**Spock2 Testican-2 in Mus musculus**

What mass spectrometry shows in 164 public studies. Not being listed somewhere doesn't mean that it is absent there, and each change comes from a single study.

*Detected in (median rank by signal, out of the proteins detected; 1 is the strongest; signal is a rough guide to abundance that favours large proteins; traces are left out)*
- MIN6 cells  #43 of 8300 (1 study)
- neural retina  #100 of 5300 (1 study)
- pancreatic islets  #380 of 5500 (7 studies, 27 to 840)
- cerebrospinal fluid  #240 of 1100 (7 studies, 170 to 460)
- pancreatic beta cells  #490 of 2700 (2 studies, 460 to 520)
- cortical GFP-negative cells  #1100 of 4700 (1 study)
- primary neurons  #1200 of 5000 (2 studies, 440 to 2100)
- brain endothelial cells  #1300 of 4300 (5 studies, 490 to 1800)
- dorsal root ganglion  #1800 of 7900 (3 studies, 1600 to 2200)
- cerebral microvessels  #980 of 2300 (1 study)
- thalamus  #2000 of 8800 (1 study)
- cortical neurons  #1700 of 5400 (6 studies, 390 to 4000)
- Purkinje cells  #1300 of 2600 (1 study)
- cultured hippocampal neurons  #1800 of 4400 (1 study)
- cortico-hippocampal neurons  #1800 of 3800 (1 study)
- spinal cord  #2100 of 5300 (2 studies, 1300 to 3000)
- hypothalamus  #2300 of 6300 (5 studies, 2300 to 3400)
- cerebellum  #2300 of 5700 (8 studies, middle half 1400 to 3400)
- brain  #2600 of 5900 (31 studies, middle half 2200 to 3100)
- cerebral cortex  #2800 of 6500 (8 studies, middle half 2000 to 3200)
- sciatic nerve  #2600 of 5500 (6 studies, 2000 to 4600)
- striatum  #2900 of 6500 (5 studies, 2600 to 3500)
- hippocampus  #2700 of 5000 (21 studies, middle half 2100 to 3000)
- prefrontal cortex  #2900 of 5600 (4 studies, 2300 to 3200)
- brainstem  #2800 of 5000 (2 studies, 2300 to 3200)
- forebrain  #3500 of 7600 (1 study)
- hippocampal neurons  #3500 of 7300 (2 studies, 3400 to 3500)
- lung  #3200 of 6300 (11 studies, middle half 2700 to 3400)
- microglia  #3300 of 6700 (4 studies, 2500 to 3900)
- nucleus accumbens  #3000 of 5400 (1 study)
- testis  #4200 of 8400 (3 studies, 3500 to 5100)
- posterior presomitic mesoderm  #4000 of 7400 (1 study)
- midbrain  #3400 of 5100 (1 study)
- anterior presomitic mesoderm  #4200 of 7500 (1 study)
- retina  #4300 of 7500 (2 studies, 4200 to 4400)
- somites  #5400 of 7800 (1 study)
- pancreas  #5400 of 7900 (1 study)
- liver  #6700 of 11000 (1 study)

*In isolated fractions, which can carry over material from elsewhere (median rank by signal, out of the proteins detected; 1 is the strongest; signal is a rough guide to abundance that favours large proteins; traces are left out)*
- primary neurons, secretome  #14 of 97 (1 study)
- cerebellar neurons, axons  #51 of 1100 (1 study)
- brain microvessels, microvascular fragments  #870 of 9100 (1 study)
- spinal cord, insoluble fraction  #1000 of 3800 (1 study)

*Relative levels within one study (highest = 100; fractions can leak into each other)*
- brain 100, liver 19, kidney 13
- brain 100, liver 18, kidney 15
- dorsal root ganglion 100, sciatic nerve 57, dorsal spinal cord 44
- cerebellum 100, tectum 74, striatum 70, septum 59, down to olfactory bulb 44

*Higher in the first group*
- brain of P14 mice; Ctage5/Mea6 conditional knockout vs wild type: 1.3-fold (n=3)
- laser-microdissected brain tissue regions of mice; amyloid plaques of APPPS1-21 mice vs regions of non-transgenic littermates: quantified only in plaques (n=6)
- C2C12 mouse myotubes; T-cadherin siRNA vs control siRNA: 2.2-fold (n=4)
- conditioned serum-free medium of differentiated C2C12 myotubes; insulin (10 nM, 6 h) vs untreated: 1.8-fold (n=5)
- activated CD8+ T cells isolated from spleen and lymph nodes of mice; D-alpha-hydroxybutyrate vs control: quantified only in DAHB (n=3)
- cerebrospinal fluid of 3-month-old C57BL/6J mice; pexidartinib (PLX3397) microglia depletion vs untreated control: 1.9-fold (n=9)
- femoral diaphysis of C57BL/6J mice flown on the International Space Station; microgravity vs artificial 1 g, both during spaceflight: 13-fold (n=5)
- hippocampus of mice; 5xFAD vs wild type: 1.6-fold (n=6)
- acutely isolated (CD11b MACS) microglia from mice; Cln3Δex7/8 homozygous vs control, at 12 months of age: 2.1-fold (n=4)
- neocortex lysate of CD-1 mice; E15.5 vs E14: 1.8-fold (n=3)

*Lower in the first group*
- conditioned serum-free medium of differentiated C2C12 myotubes; AICAR (0.5 mM, 6 h) vs untreated: 1.8-fold (n=5)
- cerebrospinal fluid of mice; 18 months vs 3 months of age, A30P transgenic: 2.1-fold (n=6)
- CD11b-positive microglia isolated from cerebrum of mice; APP NL-G-F knock-in vs wild type, 6 months old: 2-fold (n=3)
- CD11b-positive microglia isolated from cerebrum of mice; APP NL-G-F knock-in vs wild type, 12 months old: 2.8-fold (n=3)
- pancreatic islets of female mice; beta-cell Vps41 knockout vs floxed control: 2-fold (n=3)
- islets of Langerhans from young adult mice; beta-cell Atg7 knockout vs littermate control: 1.5-fold (n=3)
- testes of adult mice; Mov10l1 conditional knockout vs littermate control: 3.9-fold (n=5)

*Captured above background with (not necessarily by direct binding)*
- anti-AP-2 alpha and control IgG immunoprecipitates from cerebellum of 8-week-old wild-type mice; AP-2 alpha immunoprecipitation vs control IgG immunoprecipitation: quantified only in AP-2 alpha IP (n=4)
- streptavidin pull-downs of APEX2-biotinylated proteins from the substantia nigra pars compacta of adult mice with Anxa1-Cre-targeted dopamine neurons; Anxa1-Cre APEX2 pull-down vs Cre-negative control, Lrrk2 G2019S vehicle: 7.9-fold (n=3)

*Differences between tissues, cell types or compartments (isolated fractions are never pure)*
- Mus musculus; brain capillary fraction vs whole brain lysate: 3.1-fold higher (n=4)
- Mus musculus; isolated brain endothelial cells vs full brain tissue: 2.3-fold higher (n=4)
- Mus musculus; cerebellum vs frontal cortex: 1.5-fold higher (n=8)
- Mus musculus; GFP-positive interneurons vs GFP-negative cells, both sham: 6.8-fold lower (n=6)
- Mus musculus; cTECs vs mTECs: 1.4-fold higher (n=3)
- Mus musculus; dorsal spinal cord vs dorsal root ganglia: 2.3-fold lower (n=6)
- Mus musculus; kidney vs brain: 7.6-fold lower (n=2)
- Mus musculus; kidney vs brain: 6.9-fold lower (n=2)
- Mus musculus; liver vs brain: 5.2-fold lower (n=2)
- Mus musculus; liver vs brain: 5.6-fold lower (n=2)
- Mus musculus nuclear extract; lung vs liver, ZT7: quantified only in Lung ZT7 (n=3)
- Mus musculus nuclear extract; lung vs liver, ZT10: quantified only in Lung ZT10 (n=3)
- Mus musculus; somites vs anterior PSM at timepoint 2: 2.5-fold lower (n=4)

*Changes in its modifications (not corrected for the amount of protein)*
- S72 phosphorylation (Q9ER58): hippocampus of adult male C57BL/6N mice; pilocarpine-induced status epilepticus vs mock treatment, both 4 h after, diazepam given to both: 1.3-fold lower (n=4)
- S72 phosphorylation (Q9ER58): hippocampus of adult male C57BL/6N mice; pilocarpine-induced status epilepticus vs mock treatment, both 24 h after, diazepam given to both: 1.6-fold lower (n=4)
- T184 O-GalNAc glycosylation (Q9ER58): submandibular gland of six-month-old male mice; Galnt3 knockout vs wild type: 2.8-fold higher (n=2)